Title: Francisella novicida lpxD1 mutant versus wild type: membrane-enriched proteome at 25 °C

Francisella tularensis subsp. novicida has two LpxD acyltransferases that attach N-linked acyl chains of different lengths to lipid A, which remodels its outer membrane with temperature. An lpxD1 null mutant and wild-type U112 were grown at 25 °C, and membrane-enriched pellets were compared by label-free proteomics.

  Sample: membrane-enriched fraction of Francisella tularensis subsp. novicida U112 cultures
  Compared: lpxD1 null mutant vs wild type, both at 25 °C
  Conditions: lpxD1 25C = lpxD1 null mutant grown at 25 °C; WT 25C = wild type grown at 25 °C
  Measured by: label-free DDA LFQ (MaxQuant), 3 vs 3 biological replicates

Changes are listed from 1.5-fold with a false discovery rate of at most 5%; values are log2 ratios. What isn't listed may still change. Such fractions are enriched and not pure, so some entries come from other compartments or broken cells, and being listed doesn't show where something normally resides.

Of 1016 proteins tested, 124 were higher and 119 lower in “lpxD1 25C” than in “WT 25C”.

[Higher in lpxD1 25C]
pdpC (Uncharacterized protein) [A0Q7I0]: +4.5, 3/3 agree, q=0.0001; FTN_1317 (Uncharacterized protein) [A0Q7H8]: +3.5, 3/3 agree, q=0.0002; FTN_1261 (Uncharacterized protein) [A0Q7C7]: +3.3, 3/3 agree, q=2e-05; bglX (Glycosyl hydrolase family 3) [A0Q7X6]: +3.3, 3/3 agree, q=0.001; FTN_0131 (Uncharacterized protein) [A0Q477]: +3.1, 3/3 agree, q=2e-05; xseA (Exodeoxyribonuclease 7 large subunit) [A0Q739]: +3.0, 3/3 agree, q=4e-05; pdpD (Uncharacterized protein) [A0Q7I6]: +3.0, 3/3 agree, q=2e-05; FTN_1316 (Type IV / VI secretion system DotU domain-containing protein) [A0Q7H7]: +2.9, 3/3 agree, q=0.002; FTN_1315 (Uncharacterized protein) [A0Q7H6]: +2.9, 3/3 agree, q=0.0004; sodC (Superoxide dismutase) [A0Q4Z3]: +2.4, 3/3 agree, q=0.003; FTN_1311 (Type VI lipoprotein IgE-like C-terminal domain-containing protein) [A0Q7H2]: +2.3, 3/3 agree, q=0.0003; FTN_0855 (Uncharacterized protein) [A0Q678]: +2.3, 3/3 agree, q=8e-05.
ndh (NADH dehydrogenase) [A0Q6D5]: +2.3, 3/3 agree, q=5e-05; FTN_1083 (Uncharacterized protein) [A0Q6V4]: +2.3, 3/3 agree, q=0.001; fadE (Acyl-CoA dehydrogenase) [A0Q7U0]: +2.2, 3/3 agree, q=6e-05; FTN_0032 (Uncharacterized protein) [A0Q3X8]: +2.1, 3/3 agree, q=6e-05; pdpA (Uncharacterized protein) [A0Q7H0]: +2.1, 3/3 agree, q=0.0009; FTN_1318 (Uncharacterized protein) [A0Q7H9]: +2.0, 3/3 agree, q=0.002; pdpB (Uncharacterized protein) [A0Q7H1]: +2.0, 3/3 agree, q=4e-05; FTN_1313 (Uncharacterized protein) [A0Q7H4]: +2.0, 3/3 agree, q=0.0008; katG (Catalase-peroxidase) [A0Q5L1]: +2.0, 3/3 agree, q=0.002; rimK (Glutathione synthase/ribosomal protein S6 modification enzyme) [A0Q499]: +1.9, 3/3 agree, q=0.0003; fadD (Long chain fatty acid CoA ligase) [A0Q7T9]: +1.9, 3/3 agree, q=0.003; pepO (M13 family metallopeptidase) [A0Q757]: +1.9, 3/3 agree, q=4e-05.
FTN_0103 (Uncharacterized protein) [A0Q449]: +1.9, 3/3 agree, q=0.0001; FTN_1300 (Transcriptional regulator, LysR family) [A0Q7G6]: +1.9, 3/3 agree, q=0.009; FTN_1769 (Heat shock protein, HSP20 family) [A0Q8Q4]: +1.9, 3/3 agree, q=0.0005; FTN_0391 (LemA-like protein) [A0Q4X9]: +1.8, 3/3 agree, q=0.0003; FTN_0282 (Uncharacterized protein) [A0Q4M5]: +1.8, 3/3 agree, q=9e-05; pyk (Pyruvate kinase) [A0Q7J0]: +1.8, 3/3 agree, q=0.0003; iglD (Intracellular growth locus protein D) [A0Q7I2]: +1.8, 3/3 agree, q=0.003; oxyR (Oxidative stress transcriptional regulator) [A0Q6I2]: +1.7, 3/3 agree, q=0.0003; FTN_1438 (Bifunctional protein: 3-hydroxacyl-CoA dehydrogenase/acyl-CoA-binding protein) [A0Q7U1]: +1.7, 3/3 agree, q=0.03; FTN_0864 (Uncharacterized protein) [A0Q687]: +1.6, 3/3 agree, q=0.002; FTN_1534 (Uncharacterized protein) [A0Q834]: +1.6, 3/3 agree, q=0.002; FTN_0290 (Uncharacterized protein) [A0Q4N1]: +1.6, 3/3 agree, q=0.0003.
FTN_0587 (Deoxyguanosinetriphosphate triphosphohydrolase-like protein) [A0Q5G7]: +1.6, 3/3 agree, q=0.003; pip (Proline iminopeptidase) [A0Q8L8]: +1.5, 3/3 agree, q=0.02; hupB (DNA-binding protein HU-beta) [A0Q6S6]: +1.5, 3/3 agree, q=0.001; ppx (Exopolyphosphatase) [A0Q7R8]: +1.4, 3/3 agree, q=0.002; FTN_1071 (Uncharacterized protein) [A0Q6U3]: +1.4, 3/3 agree, q=0.02; FTN_0033 (chorismate mutase) [A0Q3X9]: +1.3, 3/3 agree, q=0.01; FTN_1526 (Dihydrolipoamide dehydrogenase) [A0Q826]: +1.3, 3/3 agree, q=0.006; kdpD (Two component regulator, sensor histidine kinase kdpD) [A0Q8K7]: +1.3, 3/3 agree, q=0.0009; FTN_1118 (Lipoprotein) [A0Q6Y9]: +1.3, 3/3 agree, q=0.02; betT (Betaine/carnitine/choline transporter (BCCT) family protein) [A0Q5Z3]: +1.3, 3/3 agree, q=0.004; FTN_0346 (OmpA family protein) [A0Q4T7]: +1.3, 3/3 agree, q=0.0002; lpxD (UDP-3-O-acylglucosamine N-acyltransferase) [A0Q4E5]: +1.3, 3/3 agree, q=0.001.
iglA (Intracellular growth locus protein A) [A0Q7I5]: +1.3, 3/3 agree, q=0.02; FTN_1103 (Bacterial lipoprotein FTN_1103) [A0Q6X4]: +1.2, 3/3 agree, q=0.005; FTN_0094 (Transcriptional regulator, LysR family) [A0Q440]: +1.2, 3/3 agree, q=0.02; FTN_0976 (ThiF family protein) [A0Q6J9]: +1.2, 3/3 agree, q=0.003; FTN_1613 (Peptidase, U61 family) [A0Q8A8]: +1.2, 3/3 agree, q=0.007; FTN_0900 (Uncharacterized protein) [A0Q6C3]: +1.2, 3/3 agree, q=0.03; FTN_1069 (Uncharacterized protein) [A0Q6U1]: +1.2, 3/3 agree, q=0.01; FTN_1012 (Small conductance mechanosensitive ion channel family protein) [A0Q6N5]: +1.2, 3/3 agree, q=0.02; oppC (Peptide/opine/nickel uptake transporter (PepT) family protein) [A0Q886]: +1.1, 3/3 agree, q=0.002; FTN_1507 (Pilus assembly protein) [A0Q807]: +1.1, 3/3 agree, q=0.01; oppA (ABC-type oligopeptide transport system, periplasmic component) [A0Q888]: +1.1, 3/3 agree, q=0.001; uspA (Universal stress protein) [A0Q431]: +1.1, 3/3 agree, q=0.001.
FTN_0404 (Peptide-methionine (R)-S-oxide reductase) [A0Q4Z2]: +1.1, 3/3 agree, q=0.008; parC (DNA topoisomerase 4 subunit A) [A0Q573]: +1.1, 3/3 agree, q=0.007; FTN_1505 (Uncharacterized protein) [A0Q805]: +1.1, 3/3 agree, q=0.002; FTN_0782 (Uncharacterized protein) [A0Q608]: +1.1, 3/3 agree, q=0.008; FTN_0275 (Uncharacterized protein) [A0Q4L8]: +1.1, 3/3 agree, q=0.003; FTN_0439 (Uncharacterized protein) [A0Q527]: +1.1, 3/3 agree, q=0.01; FTN_0868 (Uncharacterized protein) [A0Q691]: +1.1, 3/3 agree, q=0.005; FTN_0917 (Serine-type D-Ala-D-Ala carboxypeptidase) [A0Q6E0]: +1.0, 3/3 agree, q=0.001; lolD (Lipoprotein-releasing system ATP-binding protein LolD) [A0Q583]: +1.0, 3/3 agree, q=0.008; spoT (GDP diphosphokinase/guanosine-3,5-bis(Diphosphate) 3-diphosphatase) [A0Q769]: +1.0, 3/3 agree, q=0.002; FTN_1267 (ATP-binding Cassette (ABC) superfamily protein) [A0Q7D3]: +1.0, 3/3 agree, q=0.004; oppD (Peptide/opine/nickel uptake transporter (PepT) family protein) [A0Q885]: +1.0, 3/3 agree, q=0.002.
FTN_1018 (Aldolase/adducin class II family protein) [A0Q6P0]: +1.0, 3/3 agree, q=0.01; FTN_1269 (Uncharacterized protein) [A0Q7D5]: +1.0, 3/3 agree, q=0.01; FTN_1272 (Proton-dependent oligopeptide transporter (POT) family protein, di-or tripeptide:H+ symporter) [A0Q7D8]: +1.0, 3/3 agree, q=0.003; FTN_0081 (Uncharacterized protein) [A0Q427]: +1.0, 3/3 agree, q=0.02; FTN_0392 (Transcriptional regulator, LysR family) [A0Q4Y0]: +1.0, 3/3 agree, q=0.03; slt (Soluble lytic murein transglycosylase) [A0Q577]: +0.9, 3/3 agree, q=0.003; FTN_1167 (Uncharacterized protein) [A0Q738]: +0.9, 3/3 agree, q=0.008; FTN_1459 (Short chain dehydrogenase) [A0Q7W2]: +0.9, 3/3 agree, q=0.05; FTN_1451 (Uncharacterized protein) [A0Q7V4]: +0.9, 3/3 agree, q=0.001; FTN_1252 (Choloylglycine hydrolase family protein) [A0Q7B8]: +0.9, 3/3 agree, q=0.03; nadA (Quinolinate synthase) [A0Q5R9]: +0.9, 3/3 agree, q=0.03; FTN_0632 (Deoxyguanosinetriphosphate triphosphohydrolase-like protein) [A0Q5L0]: +0.9, 3/3 agree, q=0.05.
FTN_0952 (Prepilin-type N-terminal cleavage/methylation domain-containing protein) [A0Q6H5]: +0.9, 3/3 agree, q=0.01; sdhC (Succinate dehydrogenase, cytochrome b556) [A0Q8D2]: +0.9, 3/3 agree, q=0.01; FTN_0910 (Sugar:cation symporter family protein) [A0Q6D3]: +0.9, 3/3 agree, q=0.007; recG (ATP-dependent DNA helicase) [A0Q4S6]: +0.9, 3/3 agree, q=0.04; FTN_1079 (Sugar porter (SP) family) [A0Q6V0]: +0.9, 3/3 agree, q=0.02; appC (Cytochrome bd-II terminal oxidase subunit I) [A0Q8B3]: +0.9, 3/3 agree, q=0.005; FTN_0104 (Phosphoheptose isomerase) [A0Q450]: +0.9, 3/3 agree, q=0.005; bcp (Bacterioferritin comigratory protein) [A0Q8P2]: +0.8, 3/3 agree, q=0.04; oppF (Peptide/opine/nickel uptake transporter (PepT) family protein) [A0Q884]: +0.8, 3/3 agree, q=0.003; FTN_1458 (DUF3833 domain-containing protein) [A0Q7W1]: +0.8, 3/3 agree, q=0.03; kdpB (Potassium-transporting ATPase ATP-binding subunit) [A0Q8K9]: +0.8, 3/3 agree, q=0.004; FTN_0344 (Aspartate:alanine exchanger (AAE) family protein) [A0Q4T5]: +0.8, 3/3 agree, q=0.01.
capB (Capsule biosynthesis protein CapB) [A0Q772]: +0.8, 3/3 agree, q=0.004; hrpA (HrpA-like helicase) [A0Q7T5]: +0.8, 3/3 agree, q=0.008; FTN_1448 (Uncharacterized protein) [A0Q7V1]: +0.8, 3/3 agree, q=0.03; dnaN (Beta sliding clamp) [A0Q3U8]: +0.8, 3/3 agree, q=0.04; mltA (Membrane-bound lytic murein transglycosylase A) [A0Q7F2]: +0.8, 3/3 agree, q=0.01; FTN_1618 (Uncharacterized protein) [A0Q8B2]: +0.8, 3/3 agree, q=0.007; FTN_0728 (Predicted Co/Zn/Cd cation transporter) [A0Q5V4]: +0.8, 3/3 agree, q=0.01; fimV (Type IV pili, pilus assembly protein) [A0Q891]: +0.8, 3/3 agree, q=0.005; putA (Bifunctional protein PutA) [A0Q702]: +0.8, 3/3 agree, q=0.003; FTN_0597 (Protein-disulfide isomerase) [A0Q5H7]: +0.8, 3/3 agree, q=0.02; FTN_1266 (ABC-type transport system permease protein) [A0Q7D2]: +0.7, 3/3 agree, q=0.02; rnr (Ribonuclease R) [A0Q7W4]: +0.7, 3/3 agree, q=0.004.
rlmL (Ribosomal RNA large subunit methyltransferase K/L) [A0Q621]: +0.7, 3/3 agree, q=0.006; FTN_1372 (Uncharacterized protein) [A0Q7M9]: +0.7, 3/3 agree, q=0.006; FTN_0958 (Peroxiredoxin, AhpC-TSA family protein) [A0Q6I1]: +0.7, 3/3 agree, q=0.02; FTN_1072 (Beta-lactamase) [A0Q6U4]: +0.7, 3/3 agree, q=0.05; FTN_0312 (Drug:H+ antiporter-1 (DHA1) family protein) [A0Q4Q3]: +0.7, 3/3 agree, q=0.05; eno (Enolase) [A0Q5J9]: +0.7, 3/3 agree, q=0.03; FTN_1268 (Uncharacterized protein) [A0Q7D4]: +0.7, 3/3 agree, q=0.01; sdhA (Succinate dehydrogenase flavoprotein subunit) [A0Q8D0]: +0.7, 3/3 agree, q=0.006; FTN_1199 (Uncharacterized protein) [A0Q770]: +0.7, 3/3 agree, q=0.008; FTN_0634 (Oxidoreductase, short chain dehydrogenase/reductase family) [A0Q5L2]: +0.7, 3/3 agree, q=0.02; corA (Divalent inorganic cation transporter) [A0Q3V1]: +0.6, 3/3 agree, q=0.02; hslR (Heat shock protein 15) [A0Q5T9]: +0.6, 3/3 agree, q=0.02.
FTN_0109 (Uncharacterized protein) [A0Q455]: +0.6, 3/3 agree, q=0.008; gltB (Glutamate synthase domain 2) [A0Q7M0]: +0.6, 3/3 agree, q=0.04; FTN_0635 (Serine-type D-Ala-D-Ala carboxypeptidase) [A0Q5L3]: +0.6, 3/3 agree, q=0.02; sohB (Peptidase family S49 protein) [A0Q5D0]: +0.6, 3/3 agree, q=0.01.

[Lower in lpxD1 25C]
FTN_0043 (Type VI secretion system contractile sheath large subunit) [A0Q3Y9]: -2.9, 3/3 agree, q=0.01; FTN_0044 (Uncharacterized protein) [A0Q3Z0]: -2.5, 3/3 agree, q=0.003; FTN_0151 (ABC-type nitrate/sulfonate/bicarbonate transport system, ATPase component) [A0Q496]: -2.4, 3/3 agree, q=0.01; fabZ (3-hydroxyacyl-[acyl-carrier-protein] dehydratase FabZ) [A0Q7Y1]: -2.1, 3/3 agree, q=0.0003; rplU (Large ribosomal subunit protein bL21) [A0Q5Q2]: -2.1, 3/3 agree, q=0.0009; rimO (Ribosomal protein uS12 methylthiotransferase RimO) [A0Q4U9]: -2.1, 3/3 agree, q=0.002; rpmG (Large ribosomal subunit protein bL33) [A0Q4S3]: -2.1, 2/2 agree, q=0.01; rpmH (Large ribosomal subunit protein bL34) [A0Q422]: -2.0, 3/3 agree, q=0.01; FTN_0047 (Uncharacterized protein) [A0Q3Z3]: -2.0, 3/3 agree, q=0.0003; frgA (Siderophore biosynthesis protein) [A0Q8H4]: -2.0, 3/3 agree, q=0.01; FTN_0617 (ROK family protein) [A0Q5J6]: -1.9, 3/3 agree, q=0.01; FTN_0046 (Uncharacterized protein) [A0Q3Z2]: -1.9, 3/3 agree, q=0.001; rpmA (Large ribosomal subunit protein bL27) [A0Q5Q3]: -1.8, 3/3 agree, q=0.003; FTN_0067 (Uncharacterized protein) [A0Q413]: -1.8, 3/3 agree, q=0.0004; pdxT (Pyridoxal 5'-phosphate synthase subunit PdxT) [A0Q5I2]: -1.8, 3/3 agree, q=0.001; fusA (Elongation factor G) [A0Q4I1]: -1.7, 3/3 agree, q=0.0002; wzb (Low molecular weight (LMW) phosphotyrosine protein phosphatase) [A0Q6R8]: -1.7, 3/3 agree, q=0.02; rpsR (Small ribosomal subunit protein bS18) [A0Q6H3]: -1.7, 3/3 agree, q=0.0009; ostA2 (LPS-assembly protein LptD) [A0Q5U0]: -1.7, 3/3 agree, q=0.0002; lysU (Lysine--tRNA ligase) [A0Q4B3]: -1.5, 3/3 agree, q=0.0003; rpsO (Small ribosomal subunit protein uS15) [A0Q5I8]: -1.5, 3/3 agree, q=0.001; coaE (Dephospho-CoA kinase) [A0Q7Z8]: -1.5, 3/3 agree, q=0.009.
thrC (Threonine synthase) [A0Q5A7]: -1.5, 3/3 agree, q=0.01; FTN_0511 (Shikimate 5-dehydrogenase) [A0Q591]: -1.5, 3/3 agree, q=0.01; ppa (Inorganic pyrophosphatase) [A0Q6C9]: -1.4, 3/3 agree, q=0.003; prfA (Peptide chain release factor 1) [A0Q844]: -1.4, 3/3 agree, q=0.002; FTN_0471 (NADPH-dependent FMN reductase) [A0Q557]: -1.4, 3/3 agree, q=0.005; FTN_0885 (Proton-dependent oligopeptide transporter (POT) family protein, di-or tripeptide:H+ symporter) [A0Q6A8]: -1.3, 3/3 agree, q=0.004; tktA (Transketolase) [A0Q7J3]: -1.3, 3/3 agree, q=0.002; rpmF (Large ribosomal subunit protein bL32) [A0Q7J5]: -1.3, 3/3 agree, q=0.05; FTN_0714 (PKD/Chitinase domain-containing protein) [A0Q5U1]: -1.2, 3/3 agree, q=0.002; wbtO (Transferase) [A0Q7T1]: -1.2, 3/3 agree, q=0.02; FTN_1032 (Proton-dependent oligopeptide transporter (POT) family protein, di-or tripeptide:H+ symporter) [A0Q6Q4]: -1.2, 3/3 agree, q=0.02; rpsK (Small ribosomal subunit protein uS11) [A0Q4K6]: -1.2, 3/3 agree, q=0.003; efp (Elongation factor P) [A0Q415]: -1.2, 3/3 agree, q=0.004; rpsS (Small ribosomal subunit protein uS19) [A0Q4I7]: -1.2, 3/3 agree, q=0.008; topA (DNA topoisomerase 1) [A0Q520]: -1.2, 3/3 agree, q=0.002; ileS (Isoleucine--tRNA ligase) [A0Q529]: -1.2, 3/3 agree, q=0.006; tuf (Elongation factor Tu) [A0Q874]: -1.2, 3/3 agree, q=0.003; rpsN (Small ribosomal subunit protein uS14) [A0Q4J6]: -1.2, 3/3 agree, q=0.01; rplM (Large ribosomal subunit protein uL13) [A0Q7F4]: -1.2, 3/3 agree, q=0.001; metK (S-adenosylmethionine synthase) [A0Q862]: -1.2, 3/3 agree, q=0.004; FTN_0074 (Putative membrane protein insertion efficiency factor) [A0Q420]: -1.2, 2/2 agree, q=0.03; cphB (Cyanophycinase) [A0Q775]: -1.1, 3/3 agree, q=0.005.
rpsD (Small ribosomal subunit protein uS4) [A0Q4K7]: -1.1, 3/3 agree, q=0.002; rplB (Large ribosomal subunit protein uL2) [A0Q4I6]: -1.1, 3/3 agree, q=0.001; rpmE (Large ribosomal subunit protein bL31) [A0Q4M1]: -1.1, 3/3 agree, q=0.003; rplE (Large ribosomal subunit protein uL5) [A0Q4J5]: -1.1, 3/3 agree, q=0.001; tsf (Elongation factor Ts) [A0Q4H2]: -1.1, 3/3 agree, q=0.005; prfC (Peptide chain release factor 3) [A0Q892]: -1.0, 3/3 agree, q=0.006; rplN (Large ribosomal subunit protein uL14) [A0Q4J3]: -1.0, 3/3 agree, q=0.001; valS (Valine--tRNA ligase) [A0Q4F9]: -1.0, 3/3 agree, q=0.02; thrS (Threonine--tRNA ligase) [A0Q762]: -1.0, 3/3 agree, q=0.01; cspC (Cold shock protein, DNA-binding) [A0Q569]: -1.0, 3/3 agree, q=0.02; rpsB (Small ribosomal subunit protein uS2) [A0Q4H1]: -1.0, 3/3 agree, q=0.006; miaB (tRNA-2-methylthio-N(6)-dimethylallyladenosine synthase) [A0Q6T5]: -1.0, 3/3 agree, q=0.02; fabH (3-oxoacyl-[acyl-carrier-protein] synthase 3) [A0Q7J7]: -1.0, 3/3 agree, q=0.02; prfB (Peptide chain release factor 2) [A0Q4B2]: -1.0, 3/3 agree, q=0.03; fabl (Enoyl-[acyl-carrier-protein] reductase) [A0Q794]: -1.0, 3/3 agree, q=0.03; ttcA1 (tRNA-cytidine(32) 2-sulfurtransferase 1) [A0Q6E3]: -1.0, 3/3 agree, q=0.005; lpxA (Acyl-[acyl-carrier-protein]--UDP-N-acetylglucosamine O-acyltransferase) [A0Q7Y0]: -1.0, 3/3 agree, q=0.002; dnaJ (Chaperone protein DnaJ) [A0Q7E9]: -0.9, 3/3 agree, q=0.001; FTN_1061 (Acid phosphatase, HAD superfamily protein) [A0Q6T3]: -0.9, 3/3 agree, q=0.02; FTN_0765 (Choloylglycine hydrolase family protein) [A0Q5Z1]: -0.9, 3/3 agree, q=0.006; rpsL (Small ribosomal subunit protein uS12) [A0Q4H9]: -0.9, 3/3 agree, q=0.003; FTN_1705 (Peptidase, U32 family) [A0Q8J7]: -0.9, 3/3 agree, q=0.01.
rpmD (Large ribosomal subunit protein uL30) [A0Q4K1]: -0.9, 3/3 agree, q=0.002; rpsJ (Small ribosomal subunit protein uS10) [A0Q4I2]: -0.9, 3/3 agree, q=0.01; gltX (Glutamate--tRNA ligase) [A0Q4G6]: -0.9, 3/3 agree, q=0.02; pilB (Type IV pili ATPase) [A0Q6Y6]: -0.9, 3/3 agree, q=0.03; prmB (50S ribosomal protein L3 glutamine methyltransferase) [A0Q4Q2]: -0.9, 3/3 agree, q=0.04; clpP (ATP-dependent Clp protease proteolytic subunit) [A0Q6S9]: -0.9, 3/3 agree, q=0.006; FTN_0984 (ABC transporter, ATP-binding protein) [A0Q6K7]: -0.9, 3/3 agree, q=0.02; prsA (Ribose-phosphate pyrophosphokinase) [A0Q6N1]: -0.9, 3/3 agree, q=0.01; feoB (Ferrous iron transport protein B) [A0Q412]: -0.9, 3/3 agree, q=0.004; secY (Protein translocase subunit SecY) [A0Q4K3]: -0.9, 3/3 agree, q=0.005; rplJ (Large ribosomal subunit protein uL10) [A0Q869]: -0.8, 3/3 agree, q=0.004; rpsA (30S ribosomal protein S1) [A0Q4A4]: -0.8, 3/3 agree, q=0.005; rplP (Large ribosomal subunit protein uL16) [A0Q4J0]: -0.8, 3/3 agree, q=0.03; wbtQ (Aminotransferase) [A0Q7T3]: -0.8, 3/3 agree, q=0.03; cydA (Cytochrome bd-I terminal oxidase subunit I) [A0Q4D8]: -0.8, 3/3 agree, q=0.003; rplK (Large ribosomal subunit protein uL11) [A0Q871]: -0.8, 3/3 agree, q=0.01; FTN_1296 (Sigma54 modulation protein) [A0Q7G2]: -0.8, 3/3 agree, q=0.01; ppdK (Pyruvate, phosphate dikinase) [A0Q410]: -0.8, 3/3 agree, q=0.02; FTN_0831 (ATP-dependent RNA helicase) [A0Q654]: -0.8, 3/3 agree, q=0.005; rplY (Large ribosomal subunit protein bL25) [A0Q6N0]: -0.8, 3/3 agree, q=0.01; deaD (ATP-dependent RNA helicase DeaD) [A0Q5R7]: -0.8, 3/3 agree, q=0.007; secG (Protein-export membrane protein SecG) [A0Q8C3]: -0.8, 3/3 agree, q=0.04.
rpsE (Small ribosomal subunit protein uS5) [A0Q4K0]: -0.8, 3/3 agree, q=0.006; pheT (Phenylalanine--tRNA ligase beta subunit) [A0Q6A5]: -0.8, 3/3 agree, q=0.04; rplQ (Large ribosomal subunit protein bL17) [A0Q4K9]: -0.8, 3/3 agree, q=0.009; ribD (Riboflavin biosynthesis protein RibD) [A0Q460]: -0.8, 3/3 agree, q=0.04; rpsC (Small ribosomal subunit protein uS3) [A0Q4I9]: -0.8, 3/3 agree, q=0.01; rpsM (Small ribosomal subunit protein uS13) [A0Q4K5]: -0.8, 3/3 agree, q=0.005; rpsF (Small ribosomal subunit protein bS6) [A0Q6H4]: -0.8, 3/3 agree, q=0.007; rpsQ (Small ribosomal subunit protein uS17) [A0Q4J2]: -0.8, 3/3 agree, q=0.01; ndk (Nucleoside diphosphate kinase) [A0Q4L4]: -0.8, 3/3 agree, q=0.02; metG (Methionine--tRNA ligase) [A0Q556]: -0.8, 3/3 agree, q=0.04; rpsI (30S ribosomal protein S9) [A0Q7F5]: -0.8, 3/3 agree, q=0.02; rpsH (Small ribosomal subunit protein uS8) [A0Q4J7]: -0.7, 3/3 agree, q=0.004; FTN_0854 (Amidinotransferase) [A0Q677]: -0.7, 3/3 agree, q=0.02; rplO (Large ribosomal subunit protein uL15) [A0Q4K2]: -0.7, 3/3 agree, q=0.02; rplF (Large ribosomal subunit protein uL6) [A0Q4J8]: -0.7, 3/3 agree, q=0.006; FTN_0072 (LPS fatty acid acyltransferase) [A0Q418]: -0.7, 3/3 agree, q=0.008; FTN_0700 (L-Ala-D/L-Glu epimerase) [A0Q5S7]: -0.7, 3/3 agree, q=0.04; rpsG (Small ribosomal subunit protein uS7) [A0Q4I0]: -0.7, 3/3 agree, q=0.01; rpsU (30S ribosomal protein S21) [A0Q6D9]: -0.7, 3/3 agree, q=0.03; FTN_1688 (Uncharacterized protein) [A0Q8I0]: -0.7, 3/3 agree, q=0.03; rplC (Large ribosomal subunit protein uL3) [A0Q4I3]: -0.7, 3/3 agree, q=0.005; FTN_0932 (ABC transporter, ATP-binding protein) [A0Q6F5]: -0.7, 3/3 agree, q=0.03.
rplS (Large ribosomal subunit protein bL19) [A0Q858]: -0.6, 3/3 agree, q=0.005; FTN_0322 (VacJ like lipoprotein) [A0Q4R3]: -0.6, 3/3 agree, q=0.03; FTN_0300 (Glycosyl transferase, group 2) [A0Q4P1]: -0.6, 3/3 agree, q=0.02; rplI (Large ribosomal subunit protein bL9) [A0Q6H2]: -0.6, 3/3 agree, q=0.003; rplW (Large ribosomal subunit protein uL23) [A0Q4I5]: -0.6, 3/3 agree, q=0.02; asnB (Asparagine synthase) [A0Q6F8]: -0.6, 3/3 agree, q=0.04; rplA (Large ribosomal subunit protein uL1) [A0Q870]: -0.6, 3/3 agree, q=0.01; FTN_1444 (Ornithine cyclodeaminase) [A0Q7U7]: -0.6, 3/3 agree, q=0.04; FTN_1273 (Long chain fatty acid CoA ligase) [A0Q7D9]: -0.6, 3/3 agree, q=0.02.

Raised proteins in the mutant include the pathogenicity island proteins PdpA–D, FTN_1311, FTN_1313 and FTN_1315–1318, together with the oxidative stress enzymes SodC and KatG. FabZ, LptD, the type VI sheath protein FTN_0043 and several ribosomal proteins are lower. The mutant is a single strain.